## Vitis vinifera VIT_03s0038g01820, Translocon-associated protein subunit alpha

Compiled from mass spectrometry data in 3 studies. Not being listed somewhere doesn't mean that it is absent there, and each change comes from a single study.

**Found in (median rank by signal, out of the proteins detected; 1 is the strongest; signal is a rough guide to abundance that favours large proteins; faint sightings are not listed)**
leaf petiole — #1100 of 3900 (1 study)
young leaf — #850 of 2400 (1 study)
young leaf (Vitis vinifera with Grapevine red blotch virus) — #870 of 2400 (1 study)
leaf (Vitis vinifera with Grapevine red blotch virus) — #1000 of 3000 (1 study)
leaf petiole (Vitis vinifera with Grapevine red blotch virus) — #1200 of 4000 (1 study)
berry skin — #650 of 940 (1 study)
leaf — #1200 of 2900 (1 study)
berry mesocarp — #830 of 1400 (1 study)

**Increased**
post-veraison vs pre-veraison — berry mesocarp of Niagara Rosada grapevine — 1.6× (n=3)